**Kinetochore protein NUF2, putative (PF3D7_0316500), Plasmodium falciparum [O77390]**

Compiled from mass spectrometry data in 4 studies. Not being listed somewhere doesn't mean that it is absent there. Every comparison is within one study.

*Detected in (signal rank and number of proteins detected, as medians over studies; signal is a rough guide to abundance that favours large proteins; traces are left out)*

  gametocytes	rank 520 of 4300 (1 study)
  asexual blood stage (Plasmodium falciparum with Homo sapiens)	rank 1500 of 5900 (1 study)
  cultured cells	rank 1300 of 3800 (2 studies, 1200 to 1300)
  cultured cells (Plasmodium falciparum with Homo sapiens)	rank 1400 of 2500 (1 study)

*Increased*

  GID1 knockout vs wild type, in Plasmodium falciparum parasites in cultured human red blood cells, whole cell lysate: 1.5× (n=5)
  GID2 knockout vs wild type, in Plasmodium falciparum parasites in cultured human red blood cells, whole cell lysate: 2.4× (n=5)

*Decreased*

  DPL deletion vs wild type, day 6, in Plasmodium falciparum IGP2 gametocytes in cultured human red blood cells: 1.5× (n=4)
  DPL deletion vs wild type, day 9, in Plasmodium falciparum IGP2 gametocytes in cultured human red blood cells: 1.9× (n=4)
  DPL deletion vs wild type, day 12, in Plasmodium falciparum IGP2 gametocytes in cultured human red blood cells: 2.1× (n=4)